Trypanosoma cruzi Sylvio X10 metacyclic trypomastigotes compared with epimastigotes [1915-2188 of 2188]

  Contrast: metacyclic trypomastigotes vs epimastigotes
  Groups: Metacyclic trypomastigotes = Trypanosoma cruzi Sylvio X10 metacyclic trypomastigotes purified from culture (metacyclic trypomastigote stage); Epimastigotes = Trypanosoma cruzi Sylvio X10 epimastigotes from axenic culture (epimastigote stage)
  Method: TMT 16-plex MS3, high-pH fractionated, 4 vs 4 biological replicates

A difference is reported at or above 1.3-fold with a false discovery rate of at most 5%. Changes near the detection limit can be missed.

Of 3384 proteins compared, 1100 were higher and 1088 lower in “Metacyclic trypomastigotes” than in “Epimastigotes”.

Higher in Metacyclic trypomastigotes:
gene	description	fold change	replicates agreeing
C4B63_133g46	Malate dehydrogenase	1.5-fold	4/4
TCDM_00817	Uncharacterized protein	1.5-fold	4/4
Tc00.1047053508919.50	Inosine/uridine-preferring nucleoside hydrolase domain-containing protein	1.5-fold	4/4
TCDM_13998	Uncharacterized protein	1.5-fold	4/4
TCDM_07278	Dihydrolipoamide acetyltransferase component of pyruvate dehydrogenase complex	1.5-fold	4/4
C3747_234g49	Trypanosoma Tc-38 (p38) protein domain-containing protein	1.5-fold	4/4
C4B63_42g78	Succinate dehydrogenase subunit	1.5-fold	4/4
TCDM_13942	Dynein light chain	1.5-fold	4/4
C4B63_230g26	Threonylcarbamoyl-AMP synthase	1.5-fold	4/4
C4B63_17g282	SPRY domain-containing protein	1.5-fold	4/4
Tc00.1047053508507.50	Stress-response A/B barrel domain-containing protein	1.5-fold	4/4
C4B63_43g126	ATP synthase subunit gamma, mitochondrial	1.5-fold	4/4
C3747_2g113	Uncharacterized protein	1.5-fold	4/4
C4B63_40g19	NIPSNAP domain-containing protein	1.5-fold	4/4
Tcc1l8.3	Putative proteasome regulatory ATPase subunit 3	1.5-fold	4/4
C4B63_40g126	VHS domain-containing protein	1.5-fold	4/4
Tc00.1047053506855.140	Vesicule-associated membrane protein, putative	1.5-fold	4/4
TCDM_04083	Hook complex protein, conserved	1.5-fold	4/4
C4B63_23g209	Uncharacterized protein	1.5-fold	4/4
C4B63_7g397	Non-specific serine/threonine protein kinase	1.5-fold	4/4
C3747_43g150	Uncharacterized protein	1.5-fold	4/4
C3747_7g360	Putative cdc2-related kinase 1	1.5-fold	4/4
C4B63_13g258	Protein MEMO1	1.5-fold	4/4
TCDM_07712	Tetratricopeptide repeat protein 21B	1.5-fold	4/4
TCDM_02337	Phosphatidic acid phosphatase	1.5-fold	4/4
TCDM_08354	EF-hand domain-containing protein	1.5-fold	4/4
C4B63_24g197	Flagellar Member 3	1.5-fold	4/4
C4B63_24g190	Importin N-terminal domain-containing protein	1.5-fold	4/4
ECC02_006502	CCDC113/CCDC96 coiled-coil domain-containing protein	1.5-fold	4/4
TCDM_05787	Uncharacterized protein	1.5-fold	4/4
TCDM_00258	Ubiquitin carboxyl-terminal hydrolase	1.5-fold	4/4
TCDM_03132	MIF4G domain-containing protein	1.5-fold	4/4
TCDM_03948	Pyruvate dehydrogenase E1 component subunit beta	1.5-fold	4/4
Tc00.1047053509213.70	Ribulose-phosphate 3-epimerase	1.5-fold	4/4
TCDM_05346	PCI domain-containing protein	1.5-fold	4/4
TCDM_00189	glycerol kinase	1.5-fold	4/4
TCDM_04489	Uncharacterized protein	1.4-fold	4/4
Tc00.1047053509455.114	Uncharacterized protein	1.4-fold	4/4
C4B63_15g15	dolichyl-diphosphooligosaccharide--protein glycotransferase	1.4-fold	4/4
C4B63_4g477	RNA helicase	1.4-fold	4/4
C4B63_30g133	Saccharopine dehydrogenase NADP binding domain-containing protein	1.4-fold	4/4
C4B63_63g54	protein-L-isoaspartate(D-aspartate) O-methyltransferase	1.4-fold	4/4
C4B63_7g423	Proteasome subunit beta	1.4-fold	4/4
TCDM_03456	Ubiquitin thioesterase OTU	1.4-fold	4/4
C3747_101g86	Uncharacterized protein	1.4-fold	4/4
TCDM_05134	UTP-monosaccharide-1-phosphate uridylyltransferase	1.4-fold	4/4
C4B63_2g294	peptidylprolyl isomerase	1.4-fold	4/4
TCDM_14344	Translationally controlled tumor protein (TCTP)	1.4-fold	4/4
TCDM_06318	Nudix hydrolase domain-containing protein	1.4-fold	4/4
Tc00.1047053508153.1080	Uncharacterized protein	1.4-fold	4/4
C4B63_63g91	Rab-GAP TBC domain-containing protein	1.4-fold	4/4
TCDM_09783	Uncharacterized protein	1.4-fold	4/4
C4B63_30g193	Damage-control phosphatase ARMT1-like metal-binding domain-containing protein	1.4-fold	4/4
Tc00.1047053503891.100	Proteasome subunit beta	1.4-fold	4/4
TCDM_08114	Uncharacterized protein	1.4-fold	4/4
C3747_23g159	Histone H2A	1.4-fold	4/4
C4B63_7g313	Putative amidinotransferase	1.4-fold	4/4
C4B63_47g73	Putative importin beta-1 subunit	1.4-fold	4/4
C4B63_30g290	Putative mercaptopyruvate sulfurtransferase	1.4-fold	4/4
TCDM_05339	Uncharacterized protein	1.4-fold	4/4
TCDM_03616	Pyroglutamyl-peptidase I (PGP)	1.4-fold	4/4
Tc00.1047053504431.64	High mobility group protein, putative	1.4-fold	4/4
C3747_1g172	Protein kinase A catalytic subunit 3	1.4-fold	4/4
TCDM_00294	Peptidyl-prolyl cis-trans isomerase	1.4-fold	4/4
C4B63_56g148c	Uncharacterized protein	1.4-fold	4/4
TCDM_05968	Uncharacterized protein	1.4-fold	4/4
C3747_117g57	UBL3-like ubiquitin domain-containing protein	1.4-fold	4/4
TCDM_03103	Glutamate dehydrogenase	1.4-fold	4/4
C4B63_44g169	GOLD domain-containing protein	1.4-fold	4/4
Tc00.1047053504105.190	Gamma-soluble NSF attachment protein	1.4-fold	4/4
C4B63_4g92	19S proteasome non-atpase subunit 8	1.4-fold	4/4
C4B63_127g56	Putative inositol polyphosphate 1-phosphatase	1.4-fold	4/4
C4B63_2g433	OSM3-like kinesin	1.4-fold	4/4
Tc00.1047053508465.120	Syntaxin, putative	1.4-fold	4/4
Tc00.1047053507541.30	non-specific serine/threonine protein kinase	1.4-fold	4/4
C4B63_24g215	Putative methyltransferase domain containing protein	1.4-fold	4/4
C4B63_31g264	aspartate carbamoyltransferase	1.4-fold	4/4
C4B63_43g154	Microtubule-binding protein MIP-T3	1.4-fold	4/4
C3747_222g70	Cilia- and flagella-associated protein 20	1.4-fold	4/4
C4B63_396g13	FYVE-type domain-containing protein	1.4-fold	4/4
TCDM_01935	Cysteine dioxygenase	1.4-fold	4/4
MOQ_001322	Probable eukaryotic initiation factor 4A	1.4-fold	4/4
C4B63_11g488	Putative rac serine-threonine kinase	1.4-fold	4/4
TCDM_03029	Bardet-Biedl syndrome 7 protein	1.4-fold	4/4
TCDM_05053	ATP-dependent zinc metallopeptidase	1.4-fold	4/4
C4B63_163g28	Guanine nucleotide-binding protein subunit beta-like protein	1.4-fold	4/4
C4B63_8g485	Glutathione peroxidase	1.4-fold	4/4
C4B63_39g344	Putative 14-3-3 protein 1	1.4-fold	4/4
ECC02_006509	Uncharacterized protein	1.4-fold	4/4
C4B63_78g28	RNA-binding protein	1.4-fold	4/4
TCDM_09201	FHA domain-containing protein	1.4-fold	4/4
TCDM_01225	Dolichol-phosphate mannosyltransferase subunit 1	1.4-fold	4/4
TCDM_10416	Uncharacterized protein	1.4-fold	4/4
C4B63_3g1102	OTU domain-containing protein	1.4-fold	4/4
Tc00.1047053511857.10	Leucine-rich repeat protein (LRRP)	1.4-fold	4/4
C3747_411g14	Putative retrotransposon hot spot (RHS) protein	1.4-fold	4/4
tcact1	aspartate carbamoyltransferase	1.4-fold	4/4
C4B63_40g106	AP-3 complex subunit beta	1.4-fold	4/4
TCDM_01947	ABC transporter	1.4-fold	4/4
C4B63_2g92	Uncharacterized protein	1.4-fold	4/4
C4B63_4g171	Putative enoyl-CoA hydratase, mitochondrial	1.4-fold	4/4
C3747_47g39	Putative ADP-ribosylation factor-like protein 3	1.4-fold	4/4
ECC02_004822	dihydrolipoyllysine-residue succinyltransferase	1.4-fold	4/4
C3747_120g594c	Uncharacterized protein	1.3-fold	4/4
Tc00.1047053507019.80	PDZ domain-containing protein	1.3-fold	4/4
C4B63_293g4	Putative I/6 autoantigen	1.3-fold	4/4
TCDM_02435	Coatomer subunit alpha	1.3-fold	4/4
C4B63_427g1	Ribosome recycling factor domain-containing protein	1.3-fold	4/4
C3747_115g134	Uncharacterized protein	1.3-fold	4/4
Tc00.1047053507491.59	Ubiquitin-fold modifier 1	1.3-fold	4/4
C4B63_2g757	U2A'/phosphoprotein 32 family A C-terminal domain-containing protein	1.3-fold	4/4
ECC02_007307	Letm1 RBD domain-containing protein	1.3-fold	4/4
C4B63_7g404	Putative Cytoplasmic dynein 2 heavy chain (DYNC2H1)	1.3-fold	4/4
TCDM_02308	UDP-galactopyranose mutase	1.3-fold	4/4
C4B63_16g134	Succinate dehydrogenase iron-sulfur subunit	1.3-fold	4/4
TCDM_01142	Protein kinase	1.3-fold	4/4
C4B63_19g195	Nuclear pore complex protein 158	1.3-fold	4/4
C4B63_6g537	Putative P27 protein	1.3-fold	4/4
Tc00.1047053510325.40	Acyltransferase, putative	1.3-fold	4/4
TCDM_04248	Proteasome subunit alpha type	1.3-fold	4/4
Tc00.1047053506945.30	CAS/CSE/importin domain protein, putative	1.3-fold	4/4
C4B63_45g133	Putative splicing factor TSR1	1.3-fold	4/4
C4B63_52g312c	Putative calpain-like cysteine peptidase	1.3-fold	4/4
C3747_10g328	NADAR domain-containing protein	1.3-fold	4/4
C4B63_10g126	Uncharacterized protein	1.3-fold	4/4
TCDM_06206	Fatty acyl CoA synthetase 2	1.3-fold	4/4
C3747_37g232	Putative ras-related protein RAB5B	1.3-fold	4/4
TCDM_04471	C3H1-type domain-containing protein	1.3-fold	4/4
ECC02_001915	Intraflagellar transport protein 57/55	1.3-fold	4/4
C3747_3g98	Uncharacterized protein	1.3-fold	4/4
TCDM_01526	Rac serine-threonine kinase	1.3-fold	4/4
TCDM_09350	ATP-dependent Clp protease subunit	1.3-fold	4/4
TCDM_02035	Nucleoporin	1.3-fold	4/4
Tc00.1047053510901.150	Proteasome regulatory non-ATPase subunit 2, putative	1.3-fold	4/4
TCDM_06084	Ubiquitin-like domain-containing protein	1.3-fold	4/4
C4B63_19g207	Putative calpain-like cysteine peptidase	1.3-fold	4/4
C3747_158g74	NUP-1 protein	1.3-fold	4/4
C4B63_289g10	Putative retrotransposon hot spot (RHS) protein	1.3-fold	4/4
C4B63_112g17	FIST domain-containing protein	1.3-fold	4/4
TCDM_09536	Basal body component	1.3-fold	4/4
ECC02_004772	NUP-1 protein	1.3-fold	4/4
TCDM_00969	Vesicle-fusing ATPase	1.3-fold	4/4

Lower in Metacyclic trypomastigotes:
gene name	description	fold change	replicates agreeing
TCDM_01587	MYND-type domain-containing protein	1.4-fold	4/4
C3747_44g21	Putative cytoplasmic translation machinery associated protein	1.4-fold	4/4
Tc00.1047053509509.20	C-1-tetrahydrofolate synthase, cytoplasmic, putative	1.4-fold	4/4
TCDM_07303	SET domain-containing protein	1.4-fold	4/4
TCDM_06490	PIH1D1/2/3 CS-like domain-containing protein	1.4-fold	4/4
C3747_109g159	PUM-HD domain-containing protein	1.4-fold	4/4
TCDM_04545	Mitochondrial import receptor subunit	1.4-fold	4/4
C4B63_20g311	Uncharacterized protein	1.4-fold	4/4
C3747_147g82	C3H1-type domain-containing protein	1.4-fold	4/4
Tc00.1047053511585.190	Probable eukaryotic initiation factor 4A	1.4-fold	4/4
TCDM_13977	inorganic diphosphatase	1.4-fold	4/4
C4B63_82g79	tryptophan--tRNA ligase	1.4-fold	4/4
C4B63_9g235	Putative RNA-binding protein	1.4-fold	4/4
TCDM_07641	Uncharacterized protein	1.4-fold	4/4
C3747_139g42	Eukaryotic translation initiation factor 3 subunit h	1.4-fold	4/4
TCDM_02587	Uncharacterized protein	1.4-fold	4/4
TCDM_03319	LsmAD domain-containing protein	1.4-fold	4/4
C4B63_145g28	Putative NADP-dependent alcohol hydrogenase	1.4-fold	4/4
ECC02_011111	CCR4-NOT transcription complex subunit 1	1.4-fold	4/4
TCDM_09445	protein-serine/threonine phosphatase	1.4-fold	4/4
Tc00.1047053508837.74	Small GTP-binding protein Rab18, putative	1.4-fold	4/4
Tc00.1047053508277.140	phosphomevalonate kinase	1.4-fold	4/4
C3747_47g117	UBX domain-containing protein	1.4-fold	4/4
C3747_1g395	CAAX prenyl protease	1.4-fold	4/4
TCDM_06097	Mitogen activated protein kinase	1.4-fold	4/4
ECC02_009284	Electon transport protein SCO1/SCO2	1.4-fold	4/4
C3747_234g20	Putative Cytochrome oxidase c subunit VIb	1.4-fold	4/4
TCDM_03163	Major vault protein	1.4-fold	4/4
C3747_329g18	Putative DIS3-like exonuclease	1.4-fold	4/4
C4B63_29g175	Uncharacterized protein	1.4-fold	4/4
C4B63_10g436	Band 7 domain-containing protein	1.4-fold	4/4
TCDM_08701	propanoyl-CoA C-acyltransferase	1.4-fold	4/4
C4B63_173g8	Putative small GTP-binding protein RAB6	1.4-fold	4/4
C4B63_18g210	Translocon-associated protein subunit beta	1.4-fold	4/4
TCDM_06071	3-ketoacyl-CoA reductase	1.4-fold	4/4
TCDM_05706	BRCT domain-containing protein	1.4-fold	4/4
C4B63_104g78	Calreticulin	1.4-fold	4/4
C3747_230g57	Spindle pole body component	1.4-fold	4/4
C3747_74g75	ATP-dependent protease ATPase subunit HslU2	1.4-fold	4/4
C3747_41g83	Eukaryotic translation initiation factor 4E-4	1.4-fold	4/4
C4B63_207g3	J domain-containing protein	1.4-fold	4/4
ECC02_001571	AB hydrolase-1 domain-containing protein	1.4-fold	4/4
C3747_15g396	Uncharacterized protein	1.4-fold	4/4
M4H1Y0	Ubiquitin hydrolase	1.4-fold	4/4
ECC02_009756	Long-chain-fatty-acid-CoA ligase protein	1.4-fold	4/4
C4B63_7g316	RuvB-like helicase	1.4-fold	4/4
C4B63_25g105	Putative ATP-dependent helicase	1.4-fold	4/4
TCDM_01191	Serine/threonine protein kinase	1.4-fold	4/4
ECC02_007216	BTB domain-containing protein	1.4-fold	4/4
TCDM_08459	4-oxalocrotonate decarboxylase	1.4-fold	4/4
C3747_28g351	Dynein heavy chain region D6 P-loop domain-containing protein	1.4-fold	4/4
SAHH	Adenosylhomocysteinase	1.4-fold	4/4
C4B63_13g34	Peptidyl-prolyl cis-trans isomerase	1.4-fold	4/4
C3747_7g399	Putative Eukaryotic translation initiation factor 4E type 5	1.4-fold	4/4
C4B63_267g12	Pre-mRNA-splicing factor 38 C-terminal domain-containing protein	1.4-fold	4/4
C4B63_18g278	Putative RNA-binding protein	1.4-fold	4/4
Tc00.1047053511807.50	Uncharacterized protein	1.4-fold	4/4
TCDM_01651	GTP-binding protein	1.4-fold	4/4
TCDM_06069	Peptidase M20/M25/M40	1.4-fold	4/4
C3747_2g481	Uncharacterized protein	1.4-fold	4/4
sca1	Calcium-transporting ATPase	1.4-fold	4/4
C4B63_17g71	ethanolamine-phosphate cytidylyltransferase	1.4-fold	4/4
Tc00.1047053476733.10	Uncharacterized protein	1.4-fold	4/4
C3747_116g74	Putative 5'-3' exoribonuclease A	1.4-fold	4/4
MOQ_000453	SEC7 domain-containing protein	1.4-fold	4/4
C3747_22g330	Putative proteasome regulatory ATPase subunit 1	1.4-fold	4/4
C4B63_56g88	C2HC/C3H-type domain-containing protein	1.4-fold	4/4
C4B63_112g33	Putative haloacid dehalogenase hydrolase	1.4-fold	4/4
C3747_259g100	Histone H2A	1.4-fold	4/4
C4B63_14g103	AP complex subunit beta	1.4-fold	4/4
C3747_257g6	Poly(A) polymerase	1.4-fold	4/4
TCDM_02336	Phosphatidic acid phosphatase	1.4-fold	4/4
C4B63_14g26	Small G-protein	1.4-fold	4/4
Tc00.1047053510055.60	Methyltransferase	1.4-fold	4/4
TCDM_00499	Fibrillarin	1.4-fold	4/4
Tc00.1047053509877.30	Guanine nucleotide-binding protein beta subunit-like protein, putative	1.4-fold	4/4
TCDM_00861	Ubiquitin carboxyl-terminal hydrolase	1.4-fold	4/4
C4B63_7g444	Putative retrotransposon hot spot (RHS) protein	1.4-fold	4/4
TCDM_08491	aspartate--tRNA ligase	1.4-fold	4/4
C3747_1g407	Present in the outer mitochondrial membrane proteome 13	1.4-fold	4/4
C4B63_605g2	Putative retrotransposon hot spot (RHS) protein	1.4-fold	4/4
C3747_83g99	Putative heat shock protein DNAJ	1.4-fold	4/4
C4B63_63g145	Putative retrotransposon hot spot (RHS) protein	1.4-fold	4/4
TCDM_02101	glutamate--tRNA ligase	1.4-fold	4/4
C3747_89g134	Putative mitochondrial oligo U binding protein TBRGG1	1.4-fold	4/4
TCDM_09340	Kinetoplast polyadenylation/uridylation factor 1	1.4-fold	4/4
C4B63_13g295	Putative pumilio/PUF RNA binding protein 6	1.4-fold	4/4
TCDM_03071	Uncharacterized protein	1.4-fold	4/4
C3747_2g537	Glycylpeptide N-tetradecanoyltransferase	1.4-fold	4/4
C4B63_52g157	Serine hydroxymethyltransferase	1.4-fold	4/4
C3747_23g325	Eukaryotic translation initiation factor 3 subunit b	1.4-fold	4/4
cha	Chagasin	1.4-fold	4/4
A0A8F8FLC1	Dihydroxyacetone kinase	1.4-fold	4/4
TCDM_04320	DRBM domain-containing protein	1.4-fold	4/4
C4B63_2g768	RRM domain-containing protein	1.3-fold	4/4
C4B63_24g263	Putative nitrilase	1.3-fold	4/4
C3747_25g26	Putative G-actin binding protein	1.3-fold	4/4
TCDM_07596	glycine--tRNA ligase	1.3-fold	4/4
C4B63_46g19	Spindle assembly abnormal 4	1.3-fold	4/4
TCDM_04713	asparagine--tRNA ligase	1.3-fold	4/4
C4B63_6g532	Saccharopine dehydrogenase NADP binding domain-containing protein	1.3-fold	4/4
C4B63_59g129	Putative MIX protein	1.3-fold	4/4
TCDM_02885	Phosphoribosylpyrophosphate synthetase	1.3-fold	4/4
TCDM_02281	Short-chain dehydrogenase	1.3-fold	4/4
TCDM_08245	Prolyl endopeptidase	1.3-fold	4/4
TCDM_08367	Glucose-regulated protein 78	1.3-fold	4/4
Tc00.1047053510359.270	Mitochondrial RNA-binding protein 2, putative	1.3-fold	4/4
C4B63_20g221	Uncharacterized protein	1.3-fold	4/4
TCDM_14270	peptide-methionine (S)-S-oxide reductase	1.3-fold	4/4
TCDM_00483	Probable eukaryotic initiation factor 4A	1.3-fold	4/4
TCDM_14317	valine--tRNA ligase	1.3-fold	4/4
ECC02_000347	Protein mkt1	1.3-fold	4/4
C4B63_79g36	CCR4-NOT transcription complex subunit 1	1.3-fold	4/4
TCDM_08618	poly(A)-specific ribonuclease	1.3-fold	4/4
C3747_271g49	Putative heat shock protein DNAJ	1.3-fold	4/4
C3747_121g20	Putative heat shock protein Hsp20	1.3-fold	4/4
C4B63_141g33	Putative trans-sialidase, Group I	1.3-fold	4/4
C4B63_144g24	Putative monothiol glutaredoxin	1.3-fold	4/4
C4B63_56g90	NADH dehydrogenase [ubiquinone] 1 beta subcomplex subunit 11, mitochondrial	1.3-fold	4/4
TCDM_05158	Uncharacterized protein	1.3-fold	4/4
C4B63_7g146	Uncharacterized protein	1.3-fold	4/4
TCDM_01100	N-acetyltransferase subunit Nat1	1.3-fold	4/4
TCDM_08637	Alanine--tRNA ligase	1.3-fold	4/4
TCDM_00560	Methionine aminopeptidase	1.3-fold	4/4
Tc00.1047053508909.140	Uncharacterized protein	1.3-fold	4/4
C4B63_35g116	N-terminal region of Chorein, a TM vesicle-mediated sorter family protein	1.3-fold	4/4
Tc00.1047053509857.10	Swiss Army Knife RNA repair protein HAD domain-containing protein	1.3-fold	4/4
C4B63_25g294	Thioredoxin domain-containing protein	1.3-fold	4/4
TCDM_04267	Generic methyltransferase	1.3-fold	4/4
Tc00.1047053508153.994	Cytochrome c oxidase copper chaperone, putative	1.3-fold	4/4
MOQ_004189	Charged multivesicular body protein 2A	1.3-fold	4/4
C4B63_85g68	Putative heat shock protein 70 (Hsp70)	1.3-fold	4/4